Title: fj33a08, Tubulin beta chain in Danio rerio

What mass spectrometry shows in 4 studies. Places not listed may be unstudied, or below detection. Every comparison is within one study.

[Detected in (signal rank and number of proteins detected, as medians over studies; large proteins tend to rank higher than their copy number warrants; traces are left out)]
- telencephalon [#21 of 700 (1 study)]
- medulla oblongata [#25 of 580 (1 study)]
- tectum and habenula [#31 of 720 (1 study)]
- larva [#340 of 6000 (1 study)]
- embryo [#910 of 7700 (1 study)]
- sperm [#1200 of 4700 (1 study)]